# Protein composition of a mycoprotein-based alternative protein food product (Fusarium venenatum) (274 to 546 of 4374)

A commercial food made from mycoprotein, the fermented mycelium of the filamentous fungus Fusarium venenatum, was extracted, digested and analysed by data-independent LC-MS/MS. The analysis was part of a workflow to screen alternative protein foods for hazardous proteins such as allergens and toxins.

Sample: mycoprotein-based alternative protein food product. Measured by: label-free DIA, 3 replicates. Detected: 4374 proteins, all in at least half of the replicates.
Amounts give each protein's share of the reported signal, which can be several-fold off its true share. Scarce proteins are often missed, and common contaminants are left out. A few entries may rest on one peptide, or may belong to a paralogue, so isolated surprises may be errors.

| Rank | Id | Name | Share (ppm) |
| --- | --- | --- | --- |
| 274 | A0A2L2SUF0 | 2-methylcitrate dehydratase | 590 |
| 275 | A0A2L2TVC2 | Mitochondrial carrier | 580 |
| 276 | A0A2L2SN78 | protein-synthesizing GTPase | 580 |
| 277 | A0A2L2TX69 | RRM domain-containing protein | 570 |
| 278 | A0A2L2TI46 | SGTA homodimerisation domain-containing protein | 570 |
| 279 | A0A2L2TM71 | 40S ribosomal protein S11 N-terminal domain-containing protein | 570 |
| 280 | A0A2L2TQK1 | argininosuccinate synthase | 570 |
| 281 | A0A2L2TCR8 | Lipoyl-binding domain-containing protein | 570 |
| 282 | A0A2L2T4A6 | HMG box domain-containing protein | 570 |
| 283 | A0A2L2TY41 | Cystathionine beta-lyase | 570 |
| 284 | A0A2L2T5G0 | Prohibitin | 560 |
| 285 | A0A2L2T3B0 | Methyl-accepting transducer domain-containing protein | 560 |
| 286 | A0A2L2T552 | dihydroxy-acid dehydratase | 560 |
| 287 | A0A2L2TE11 | Semialdehyde dehydrogenase NAD-binding domain-containing protein | 560 |
| 288 | A0A2L2TJE0 | Ribosomal protein L15 | 560 |
| 289 | A0A2L2TQ98 | oxoglutarate dehydrogenase (succinyl-transferring) | 560 |
| 290 | A0A2L2U273 | UDP-glucose 4-epimerase | 550 |
| 291 | A0A2L2T790 | Probable electron transfer flavoprotein subunit alpha | 550 |
| 292 | A0A2L2TAQ9 | S-(hydroxymethyl)glutathione dehydrogenase | 550 |
| 293 | A0A2L2TBN4 | 60S ribosomal protein L32 | 540 |
| 294 | A0A2L2TGF5 | CRAL-TRIO domain-containing protein | 540 |
| 295 | A0A2L2T300 | acetyl-CoA C-acetyltransferase | 540 |
| 296 | A0A2L2SQU0 | CHCH domain-containing protein | 540 |
| 297 | A0A2L2SVE8 | Uncharacterized protein | 540 |
| 298 | A0A2L2TZ29 | Flavodoxin-like domain-containing protein | 540 |
| 299 | A0A2L2TEU2 | Amine oxidase domain-containing protein | 530 |
| 300 | A0A2L2TWI9 | Fatty acid synthase subunit alpha | 530 |
| 301 | A0A2L2TB58 | Isocitrate dehydrogenase | 530 |
| 302 | A0A2L2TGV8 | Prohibitin | 530 |
| 303 | A0A2L2T014 | Citrate synthase | 530 |
| 304 | A0A2L2T4V3 | NADH-cytochrome b5 reductase | 530 |
| 305 | A0A2L2TP20 | SMP-30/Gluconolactonase/LRE-like region domain-containing protein | 530 |
| 306 | A0A2L2STP8 | Uncharacterized protein | 530 |
| 307 | A0A2L2TEU4 | 60S ribosomal protein L27 | 530 |
| 308 | A0A2L2TYG7 | Glutamine synthetase | 520 |
| 309 | A0A2L2TDM4 | Uncharacterized protein | 520 |
| 310 | A0A2L2SZF8 | Pyrroline-5-carboxylate reductase | 520 |
| 311 | A0A2L2TNP0 | 40S ribosomal protein S23 | 520 |
| 312 | A0A2L2TN94 | V-type proton ATPase subunit E | 510 |
| 313 | A0A2L2U1A3 | Octapeptidyl aminopeptidase | 510 |
| 314 | A0A2L2T3E9 | Yeast cell wall synthesis Kre9/Knh1-like N-terminal domain-containing protein | 510 |
| 315 | A0A2L2TD46 | Rho GDP-dissociation inhibitor | 510 |
| 316 | A0A2L2T263 | Aldehyde dehydrogenase domain-containing protein | 510 |
| 317 | A0A2L2T7Y4 | Eukaryotic translation initiation factor 3 subunit F | 500 |
| 318 | A0A2L2TKD4 | NADH:ubiquinone oxidoreductase 30kDa subunit domain-containing protein | 500 |
| 319 | A0A2L2TIA1 | TIGR01456 family HAD hydrolase | 500 |
| 320 | A0A2L2SUJ4 | Uncharacterized protein | 500 |
| 321 | A0A2L2TYN2 | Importin N-terminal domain-containing protein | 500 |
| 322 | A0A2L2U4U7 | DUF1993 domain-containing protein | 500 |
| 323 | A0A2L2TZT9 | Glutamine amidotransferase type-2 domain-containing protein | 490 |
| 324 | A0A2L2T3S8 | T-complex protein 1 subunit delta | 490 |
| 325 | A0A2L2U2M6 | Complex I-B14.7 | 490 |
| 326 | A0A2L2T5K8 | Catalase core domain-containing protein | 490 |
| 327 | A0A2L2TCN1 | F5/8 type C domain-containing protein | 490 |
| 328 | A0A2L2SRI1 | Tyrosine--tRNA ligase | 480 |
| 329 | INT6 | Eukaryotic translation initiation factor 3 subunit E | 480 |
| 330 | A0A2L2T362 | Polysaccharide biosynthesis domain-containing protein | 480 |
| 331 | A0A2L2T8U6 | K Homology domain-containing protein | 480 |
| 332 | A0A2L2TLE2 | D-serine dehydratase-like domain-containing protein | 480 |
| 333 | A0A2L2TG88 | ATP-dependent RNA helicase | 480 |
| 334 | A0A2L2TKN9 | Glucose-6-phosphate 1-dehydrogenase | 480 |
| 335 | A0A2L2TK59 | aspartate-semialdehyde dehydrogenase | 470 |
| 336 | A0A2L2TGJ8 | UBC core domain-containing protein | 470 |
| 337 | A0A2L2T331 | SH3 domain-containing protein | 470 |
| 338 | A0A2L2TM04 | RNA polymerase II degradation factor 1 | 470 |
| 339 | A0A2L2TUR8 | guanylate kinase | 470 |
| 340 | A0A2L2TWA4 | Nucleolar protein 58 | 460 |
| 341 | A0A2L2TT87 | STI1 domain-containing protein | 460 |
| 342 | A0A2L2SW09 | 60S ribosomal protein L8 | 460 |
| 343 | A0A2L2TRZ0 | RRM domain-containing protein | 460 |
| 344 | A0A2L2T527 | Succinate--CoA ligase | 460 |
| 345 | A0A2L2SY36 | Oxidoreductase | 450 |
| 346 | A0A2L2THX7 | 60S ribosomal protein L36 | 450 |
| 347 | A0A2L2TQB5 | PPM-type phosphatase domain-containing protein | 450 |
| 348 | A0A2L2SQZ7 | Nucleotide exchange factor Fes1 domain-containing protein | 450 |
| 349 | A0A2L2T318 | Eukaryotic translation initiation factor 3 subunit D | 450 |
| 350 | A0A2L2SWA5 | Uncharacterized protein | 450 |
| 351 | A0A2L2TAB5 | Phosphoacetylglucosamine mutase | 450 |
| 352 | A0A2L2U0T8 | Histone H4 | 450 |
| 353 | A0A2L2T1U6 | NADH dehydrogenase [ubiquinone] 1 alpha subcomplex subunit 13 | 450 |
| 354 | A0A2L2SP35 | Septin-type G domain-containing protein | 450 |
| 355 | A0A2L2T3U7 | Actin-related protein 2/3 complex subunit 3 | 450 |
| 356 | A0A2L2T4F4 | N-acetyltransferase domain-containing protein | 450 |
| 357 | A0A2L2TV60 | Proteasome subunit alpha type | 450 |
| 358 | A0A2L2STL9 | Mitochondrial 2-oxodicarboxylate carrier 2 | 440 |
| 359 | A0A2L2SS66 | dihydrolipoyllysine-residue succinyltransferase | 440 |
| 360 | A0A2L2TYR5 | Post-SET domain-containing protein | 440 |
| 361 | A0A2L2TNP9 | Tryptophan synthase | 440 |
| 362 | A0A2L2SN67 | J domain-containing protein | 440 |
| 363 | A0A2L2T1B8 | MICOS complex subunit MIC60 | 440 |
| 364 | A0A2L2TEN0 | T-complex protein 1 subunit theta | 440 |
| 365 | A0A2L2T5S4 | Acetyl-CoA hydrolase | 440 |
| 366 | A0A2L2TY08 | Orotate phosphoribosyltransferase | 430 |
| 367 | A0A2L2TCN7 | DUF1687 domain-containing protein | 430 |
| 368 | A0A2L2T1M6 | Ribosomal protein L2 C-terminal domain-containing protein | 430 |
| 369 | A0A2L2TPZ6 | Recep_L_domain domain-containing protein | 430 |
| 370 | A0A2L2TWN9 | proline--tRNA ligase | 430 |
| 371 | A0A2L2TIR0 | Tubulin alpha chain | 430 |
| 372 | A0A2L2TBR7 | Enoyl reductase (ER) domain-containing protein | 430 |
| 373 | A0A2L2TQ00 | serine--tRNA ligase | 420 |
| 374 | A0A2L2T3V7 | Adenylosuccinate lyase | 420 |
| 375 | A0A2L2SQE7 | Nuclear segregation protein Bfr1 | 420 |
| 376 | A0A2L2U2Z9 | T-complex protein 1 subunit alpha | 420 |
| 377 | A0A2L2T2X1 | Ribosome maturation protein SDO1/SBDS N-terminal domain-containing protein | 420 |
| 378 | A0A2L2TEC1 | Ribose-5-phosphate isomerase | 410 |
| 379 | A0A2L2STN1 | UV excision repair protein RAD23 | 410 |
| 380 | A0A2L2TZX6 | MYG1 protein | 410 |
| 381 | A0A2L2TW93 | ADP-ribosylation factor | 410 |
| 382 | A0A2L2T0D9 | Mitochondrial ATP synthase epsilon chain domain-containing protein | 400 |
| 383 | A0A2L2SUM6 | Thioredoxin domain-containing protein | 400 |
| 384 | A0A2L2TJC8 | YAG7-like dimerisation domain-containing protein | 400 |
| 385 | A0A2L2T157 | aspartate--tRNA ligase | 400 |
| 386 | A0A2L2T8Q0 | DHBP synthase | 400 |
| 387 | A0A2L2T803 | ABC transporter domain-containing protein | 400 |
| 388 | TIF32 | Eukaryotic translation initiation factor 3 subunit A | 400 |
| 389 | A0A2L2T5R0 | Proteasome subunit alpha type | 400 |
| 390 | A0A2L2T0C2 | Single-stranded DNA-binding protein | 400 |
| 391 | A0A2L2T6B0 | FAD-binding FR-type domain-containing protein | 400 |
| 392 | A0A2L2U1C8 | NADH-ubiquinone oxidoreductase 78 kDa subunit, mitochondrial | 400 |
| 393 | A0A2L2TB06 | Cytochrome b5 heme-binding domain-containing protein | 400 |
| 394 | A0A2L2T279 | Mitochondrial import receptor subunit tom20 | 400 |
| 395 | A0A2L2TQ44 | DUF2235 domain-containing protein | 400 |
| 396 | A0A2L2THQ7 | GrpE protein homolog | 400 |
| 397 | A0A2L2TCN0 | MIF4G domain-containing protein | 400 |
| 398 | TIF34 | Eukaryotic translation initiation factor 3 subunit I | 400 |
| 399 | A0A2L2SSI0 | Nitronate monooxygenase domain-containing protein | 390 |
| 400 | A0A2L2T7K1 | Dynein light chain | 390 |
| 401 | A0A2L2THX6 | NADH dehydrogenase [ubiquinone] 1 alpha subcomplex subunit | 390 |
| 402 | TIF6 | Eukaryotic translation initiation factor 6 | 390 |
| 403 | A0A2L2SMW4 | Small COPII coat GTPase SAR1 | 390 |
| 404 | A0A2L2U2C9 | Eukaryotic translation initiation factor 3 subunit H | 390 |
| 405 | A0A2L2T2Z2 | Branched-chain-amino-acid aminotransferase | 380 |
| 406 | A0A2L2TNQ8 | Hexokinase | 380 |
| 407 | A0A2L2THX4 | Rab GDP dissociation inhibitor | 380 |
| 408 | A0A2L2TC27 | Glycine cleavage system H protein | 380 |
| 409 | A0A2L2TIE1 | S1 motif domain-containing protein | 380 |
| 410 | A0A2L2TAK9 | Cystathionine beta-synthase | 380 |
| 411 | A0A2L2TGT6 | Calcineurin subunit B | 380 |
| 412 | A0A2L2TWX3 | Thioredoxin domain-containing protein | 380 |
| 413 | A0A2L2T3L8 | Calnexin | 380 |
| 414 | A0A2L2SSM9 | Carbamoyl-phosphate synthase (glutamine-hydrolyzing) | 380 |
| 415 | A0A2L2TL87 | Ribosomal_L2 domain-containing protein | 380 |
| 416 | A0A2L2SQT2 | Probable electron transfer flavoprotein subunit beta | 380 |
| 417 | A0A2L2SXS5 | ATP-dependent RNA helicase DBP2 | 370 |
| 418 | A0A2L2SWN4 | Ubiquitin-activating enzyme E1 C-terminal domain-containing protein | 370 |
| 419 | A0A2L2SZT2 | Fumarylacetoacetase-like C-terminal domain-containing protein | 370 |
| 420 | A0A2L2TT98 | NADH:ubiquinone oxidoreductase-like 20kDa subunit domain-containing protein | 370 |
| 421 | A0A2L2TE92 | Aspartyl aminopeptidase | 370 |
| 422 | A0A2L2STF6 | ATP synthase subunit J, mitochondrial | 370 |
| 423 | A0A2L2TLH5 | Phosphoglucomutase | 370 |
| 424 | A0A2L2SU91 | Mannose-1-phosphate guanyltransferase | 370 |
| 425 | A0A2L2U350 | Orotidine 5'-phosphate decarboxylase | 370 |
| 426 | A0A2L2T0X6 | UTP--glucose-1-phosphate uridylyltransferase | 370 |
| 427 | A0A2L2TSP1 | Phosphotransferase | 370 |
| 428 | A0A2L2SNF5 | K Homology domain-containing protein | 370 |
| 429 | A0A2L2T1P7 | Actin-related protein 2/3 complex subunit 5 | 360 |
| 430 | A0A2L2TMG3 | GST N-terminal domain-containing protein | 360 |
| 431 | A0A2L2T0F9 | Coronin | 360 |
| 432 | A0A2L2TB40 | NTF2 domain-containing protein | 360 |
| 433 | A0A2L2U2V6 | Malonyl-CoA:ACP transacylase (MAT) domain-containing protein | 360 |
| 434 | A0A2L2T6J6 | Tropomyosin | 360 |
| 435 | A0A2L2TGE6 | AAA+ ATPase domain-containing protein | 360 |
| 436 | A0A2L2SZZ5 | S-methyl-5'-thioadenosine phosphorylase | 360 |
| 437 | A0A2L2T0M5 | Nucleosome assembly protein | 360 |
| 438 | A0A2L2TNC0 | NAD-dependent epimerase/dehydratase domain-containing protein | 360 |
| 439 | A0A2L2TIC4 | ACT domain-containing protein | 360 |
| 440 | A0A2L2TG82 | Serine/threonine-protein phosphatase | 360 |
| 441 | A0A2L2TNY3 | asparagine--tRNA ligase | 360 |
| 442 | A0A2L2SN62 | 3-hydroxybutyryl-CoA dehydrogenase | 360 |
| 443 | A0A2L2T6S2 | RNase III domain-containing protein | 350 |
| 444 | A0A2L2T2M5 | Proteasome endopeptidase complex | 350 |
| 445 | A0A2L2SQ72 | RRM domain-containing protein | 350 |
| 446 | A0A2L2TND5 | Acetolactate synthase | 350 |
| 447 | A0A2L2TLQ5 | Phospho-2-dehydro-3-deoxyheptonate aldolase | 350 |
| 448 | A0A2L2TD11 | Septin-type G domain-containing protein | 350 |
| 449 | A0A2L2TQ79 | L-xylulose reductase | 350 |
| 450 | A0A2L2TDM2 | CBM-cenC domain-containing protein | 340 |
| 451 | A0A2L2SN87 | MICOS complex subunit | 340 |
| 452 | A0A2L2TPA0 | glutamate synthase (NADH) | 340 |
| 453 | A0A2L2SNP0 | Uridylate kinase | 340 |
| 454 | A0A2L2TEC9 | Glucose-6-phosphate isomerase | 340 |
| 455 | A0A2L2TSF3 | AAA+ ATPase domain-containing protein | 340 |
| 456 | A0A2L2TA94 | phenylalanine--tRNA ligase | 340 |
| 457 | A0A2L2TCU7 | Ribosomal_L12 domain-containing protein | 340 |
| 458 | A0A2L2TNK3 | Phospholipase/carboxylesterase/thioesterase domain-containing protein | 340 |
| 459 | A0A2L2SNS7 | 40S ribosomal protein S29 | 340 |
| 460 | A0A2L2SWS8 | Glucosamine 6-phosphate N-acetyltransferase | 340 |
| 461 | A0A2L2T2F6 | DUF1993 domain-containing protein | 330 |
| 462 | A0A2L2T629 | Proteasome subunit alpha type | 330 |
| 463 | A0A2L2TQG5 | Choline/carnitine acyltransferase domain-containing protein | 330 |
| 464 | A0A2L2T842 | DUF431 domain-containing protein | 330 |
| 465 | A0A2L2U2T0 | isoleucine--tRNA ligase | 330 |
| 466 | A0A2L2T5U6 | Proteasome subunit beta | 330 |
| 467 | A0A2L2T9V9 | Uncharacterized protein | 330 |
| 468 | A0A2L2TIV7 | MPN domain-containing protein | 330 |
| 469 | A0A2L2T5H8 | ATP-dependent 6-phosphofructokinase | 330 |
| 470 | A0A2L2TIC8 | Serine/threonine-protein phosphatase 4 regulatory subunit 3-like central domain-containing protein | 330 |
| 471 | A0A2L2TDB3 | Bet v1-like protein | 330 |
| 472 | A0A2L2SMV6 | EB1 C-terminal domain-containing protein | 330 |
| 473 | A0A2L2TI41 | 4Fe-4S ferredoxin-type domain-containing protein | 330 |
| 474 | A0A2L2T765 | Lysine--tRNA ligase | 330 |
| 475 | A0A2L2TBN8 | glutaminase | 330 |
| 476 | A0A2L2TI13 | ACT domain-containing protein | 330 |
| 477 | A0A2L2SXV3 | 60S ribosomal protein L34-B | 330 |
| 478 | A0A2L2SPZ8 | NADP-dependent oxidoreductase domain-containing protein | 330 |
| 479 | A0A2L2SWQ5 | Acyl-CoA dehydrogenase | 330 |
| 480 | A0A2L2T0K9 | HMG box domain-containing protein | 330 |
| 481 | A0A2L2SX51 | NADH-ubiquinone oxidoreductase 21 kDa subunit | 330 |
| 482 | A0A2L2TNN9 | NADH dehydrogenase [ubiquinone] iron-sulfur protein 4, mitochondrial | 320 |
| 483 | A0A2L2T202 | PCI domain-containing protein | 320 |
| 484 | A0A2L2SQT6 | Glycerol 3-phosphatase 1 | 320 |
| 485 | A0A2L2TY72 | HTH La-type RNA-binding domain-containing protein | 320 |
| 486 | A0A2L2TFQ0 | MaoC-like domain-containing protein | 320 |
| 487 | A0A2L2TJ89 | HMA domain-containing protein | 320 |
| 488 | A0A2L2TFQ6 | ATP synthase subunit K, mitochondrial | 320 |
| 489 | A0A2L2TVL4 | T-complex protein 1 subunit eta | 320 |
| 490 | A0A2L2T3H9 | Glucose-6-phosphate 1-epimerase | 320 |
| 491 | A0A2L2TX51 | Threonine synthase | 310 |
| 492 | A0A2L2SWX4 | Acyltransferase MbtK/IucB-like conserved domain-containing protein | 310 |
| 493 | A0A2L2U219 | T-complex protein 1 subunit gamma | 310 |
| 494 | A0A2L2TDV6 | Branched-chain amino acid aminotransferase | 310 |
| 495 | A0A2L2TI67 | RanBD1 domain-containing protein | 310 |
| 496 | A0A2L2SSY6 | ADF-H domain-containing protein | 310 |
| 497 | A0A2L2SYG7 | Arginosuccinase | 310 |
| 498 | A0A2L2T928 | Septin-type G domain-containing protein | 310 |
| 499 | A0A2L2TW77 | GTP-binding protein ypt1 | 310 |
| 500 | A0A2L2TS85 | Ferroxidase | 310 |
| 501 | A0A2L2TGK5 | Mitochondrial import receptor subunit tom40 | 310 |
| 502 | A0A2L2TNY6 | Ribosomal protein S10 domain-containing protein | 310 |
| 503 | A0A2L2TX79 | Zinc finger ZPR1-type domain-containing protein | 310 |
| 504 | A0A2L2TIL7 | H/ACA ribonucleoprotein complex subunit | 310 |
| 505 | A0A2L2TQ35 | Succinate dehydrogenase assembly factor 2, mitochondrial | 310 |
| 506 | A0A2L2T9B3 | S1-like domain-containing protein | 300 |
| 507 | A0A5C8C1Y3 | Ribonuclease VapC | 300 |
| 508 | A0A2L2TTA5 | Methenyltetrahydrofolate cyclohydrolase | 300 |
| 509 | A0A2L2SVW2 | Ribosomal protein/NADH dehydrogenase domain-containing protein | 300 |
| 510 | A0A2L2T9E4 | Anaphase-promoting complex subunit 4 WD40 domain-containing protein | 300 |
| 511 | A0A2L2THR5 | MACPF domain-containing protein | 300 |
| 512 | A0A2L2TXX7 | SAP domain-containing protein | 300 |
| 513 | A0A2L2TMH6 | MPN domain-containing protein | 300 |
| 514 | A0A2L2T9L1 | glucan endo-1,3-beta-D-glucosidase | 300 |
| 515 | A0A2L2U201 | DUF967 domain-containing protein | 300 |
| 516 | A0A2L2T9X5 | TPR_REGION domain-containing protein | 300 |
| 517 | A0A2L2SZQ8 | 6-phosphogluconolactonase | 300 |
| 518 | A0A2L2TFV4 | T-complex protein 1 subunit zeta | 300 |
| 519 | A0A2L2TQF1 | Obg-like ATPase 1 | 300 |
| 520 | A0A2L2TNH2 | Large ribosomal subunit protein bL21m | 300 |
| 521 | ADI1 | Acireductone dioxygenase | 290 |
| 522 | A0A2L2SPN5 | Peptidyl-prolyl cis-trans isomerase | 290 |
| 523 | A0A2L2TRS1 | ATP synthase subunit f, mitochondrial | 290 |
| 524 | A0A2L2TYB2 | Eukaryotic translation initiation factor 3 subunit K | 290 |
| 525 | A0A2L2T8A0 | ATP synthase subunit e, mitochondrial | 290 |
| 526 | A0A2L2U034 | MICOS complex subunit MIC12 | 290 |
| 527 | A0A2L2SWK9 | Probable endonuclease LCL3 | 290 |
| 528 | A0A2L2TKB6 | UBC core domain-containing protein | 290 |
| 529 | A0A2L2T5A5 | Proliferating cell nuclear antigen | 290 |
| 530 | A0A2L2TXH3 | Aminopeptidase | 290 |
| 531 | A0A2L2T6X2 | chorismate synthase | 290 |
| 532 | A0A2L2SWA7 | Eukaryotic peptide chain release factor GTP-binding subunit | 290 |
| 533 | A0A2L2SPP1 | J domain-containing protein | 290 |
| 534 | A0A2L2T0J8 | 60S ribosomal protein L24 | 290 |
| 535 | NIP1 | Eukaryotic translation initiation factor 3 subunit C | 280 |
| 536 | A0A2L2SYU2 | S-formylglutathione hydrolase | 280 |
| 537 | A0A2L2SR87 | ABM domain-containing protein | 280 |
| 538 | A0A2L2T9B7 | ATP-dependent RNA helicase SUB2 | 280 |
| 539 | A0A2L2THW7 | CBS domain-containing protein | 280 |
| 540 | A0A2L2TUG6 | GST N-terminal domain-containing protein | 280 |
| 541 | A0A2L2TH62 | Uncharacterized protein | 280 |
| 542 | A0A2L2TDP6 | Ribokinase | 280 |
| 543 | A0A2L2TUI6 | GTP cyclohydrolase 1 | 280 |
| 544 | A0A2L2SNQ2 | Importin subunit alpha | 280 |
| 545 | A0A2L2T8B6 | Arf-GAP domain-containing protein | 280 |
| 546 | AIM41 | Altered inheritance of mitochondria protein 41 | 280 |